== KIN2 (Stress-induced protein KIN2), Arabidopsis thaliana ==

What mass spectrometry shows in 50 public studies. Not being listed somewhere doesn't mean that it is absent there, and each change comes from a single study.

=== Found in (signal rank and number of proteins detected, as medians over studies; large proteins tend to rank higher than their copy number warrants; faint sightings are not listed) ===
- leaf trichomes — rank 23 of 940 (1 study)
- leaf — rank 92 of 2100 (12 studies, middle half 32 to 270)
- leaf epidermis (Arabidopsis thaliana with Fusarium graminearum) — rank 980 of 3600 (1 study)
- leaf epidermis — rank 1200 of 3700 (1 study)
- seedling — rank 1500 of 4700 (11 studies, middle half 1400 to 2400)
- rosette — rank 1500 of 3100 (4 studies, 130 to 3400)
- shoot — rank 2100 of 4700 (2 studies, 1700 to 2400)
- whole plant — rank 2200 of 4800 (4 studies, 690 to 5500)
- dry seed — rank 1800 of 2800 (1 study)

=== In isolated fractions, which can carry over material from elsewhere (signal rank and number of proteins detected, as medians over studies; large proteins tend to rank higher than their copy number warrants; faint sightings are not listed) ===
- leaf, endogenous peptides — rank 4 of 180 (1 study)
- leaf apoplast, apoplastic fluid (Arabidopsis thaliana with Albugo laibachii) — rank 59 of 2000 (1 study)
- leaf apoplast, apoplastic fluid — rank 140 of 1800 (1 study)
- leaf, membranes — rank 280 of 2600 (1 study)
- leaf apoplast, apoplastic fluid (Arabidopsis thaliana with Albugo candida) — rank 390 of 2000 (1 study)
- chloroplasts — rank 780 of 3700 (1 study)
- hypocotyl, cytosol — rank 860 of 2900 (1 study)

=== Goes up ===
- low light vs medium light growth, in chloroplasts isolated from Arabidopsis thaliana Col-0 plants: 2.8-fold (n=4)
- YFP-AFP2 overexpression vs dwa1 dwa2 double mutant, both in dwa1 dwa2 background, in dry seeds of Arabidopsis thaliana: 23-fold (n=3)
- cold acclimation vs non-acclimated, in apoplastic cell wall-associated proteins extracted with CaCl2 from rosettes of Arabidopsis thaliana accession Col-0: 2.4-fold (n=4)
- 72 h white light vs 0 h (etiolated), in whole seedlings of Arabidopsis thaliana Col-0 grown 3 days in the dark: 1.8-fold (n=3)
- 96 h white light vs 0 h (etiolated), in whole seedlings of Arabidopsis thaliana Col-0 grown 3 days in the dark: 2.2-fold (n=3)
- rof1 rof2 double mutant vs wild type, both at 22 °C, in rof1 rof2 double mutant Arabidopsis thaliana seedlings vs wild-type Arabidopsis thaliana seedlings: 2.6-fold (n=3)
- rof1 rof2 double mutant vs wild type, both after heat acclimation at 37 °C, in rof1 rof2 double mutant Arabidopsis thaliana seedlings vs wild-type Arabidopsis thaliana seedlings: 2.6-fold (n=3)

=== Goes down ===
- ciaf1-1 mutant vs wild type Col-0, in leaves of mature rosette of Arabidopsis thaliana: 1.9-fold (n=2)
- top1top2 double knockout vs wild type Col-0, in endogenous peptides extracted from leaves of 6-week-old Arabidopsis thaliana plants: 1.8-fold (n=3)
- cold (5 °C, 7 days) in the dark vs 20 °C at standard light, both with dexamethasone, in leaves of hydroponically grown Arabidopsis thaliana plants carrying dexamethasone-inducible Agrobacterium ipt (DEX:IPT): 6.9-fold
- hypk-1 mutant vs wild type, in leaves of Arabidopsis thaliana plants: 2-fold (n=3)
- hypk-3 mutant vs wild type, in leaves of Arabidopsis thaliana plants: 2.4-fold (n=3)
- amiNAA10 knockdown vs wild type, in leaves of Arabidopsis thaliana: 8.3-fold (n=3)
- amiNAA15 knockdown vs wild type, in leaves of Arabidopsis thaliana: 2.6-fold (n=3)
- pNHP1 line vs wild type, in leaves of 28-day-old Arabidopsis thaliana plants: 3.2-fold (n=3)
- pNHP2 line vs wild type, in leaves of 28-day-old Arabidopsis thaliana plants: 3-fold (n=3)
- deg158 triple mutant vs wild type, normal light, in leaves of 5-week-old Arabidopsis thaliana Col-0 plants: 2.2-fold (n=4)
- imbibed (48 h) vs after-ripened seeds, monosomal fraction, in seeds of Arabidopsis thaliana accession Cvi-0: quantified only in Cvi AR mono (n=3)
- carbon starvation vs control with carbon, in Arabidopsis thaliana Col-0 plants: 9.2-fold (n=4)
- nitrogen starvation vs control with nitrogen, in Arabidopsis thaliana Col-0 plants: 1.9-fold (n=4)
- carbon starvation vs control with carbon, in atg5 knockout, in Arabidopsis thaliana plants: 5.3-fold (n=4)
- nitrogen starvation vs control with nitrogen, in atg5 knockout, in Arabidopsis thaliana plants: 1.6-fold (n=4); this study has 4 more such comparisons

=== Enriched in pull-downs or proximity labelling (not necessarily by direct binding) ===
- MKK1-TurboID pull-down vs TurboID alone, in streptavidin-enriched biotinylated proteins from aerial parts of estradiol-induced transgenic Arabidopsis thaliana plants: quantified only in MKK1-TurboID (n=3)
- MKK2-TurboID pull-down vs TurboID alone, in streptavidin-enriched biotinylated proteins from aerial parts of estradiol-induced transgenic Arabidopsis thaliana plants: quantified only in MKK2-TurboID (n=3)
- BIN2-YFP-TurboID vs YFP-YFP-TurboID proximity labeling, in transgenic Arabidopsis thaliana seedlings expressing TurboID fusions, grown 16 days on 14N or 15N medium: 6-fold (n=2)
- GBPL3-TurboID-3HA pull-down vs wild-type control pull-down, in streptavidin pull-downs from biotin-treated 7-day-old Arabidopsis thaliana seedlings: quantified only in GBPL3 bait (n=2)
- U1 snRNA pull-down vs lacZ control oligonucleotide, in formaldehyde-crosslinked seedlings of Arabidopsis thaliana, snRNA pull-downs with biotinylated antisense oligonucleotides: 5.6-fold (n=3)
- CRWN2-TurboID pull-down vs wild-type control, in streptavidin pull-downs from one-week-old Arabidopsis thaliana seedlings: quantified only in CRWN2 bait (n=3)
- CRWN3-TurboID pull-down vs wild-type control, in streptavidin pull-downs from one-week-old Arabidopsis thaliana seedlings: quantified only in CRWN3 bait (n=3)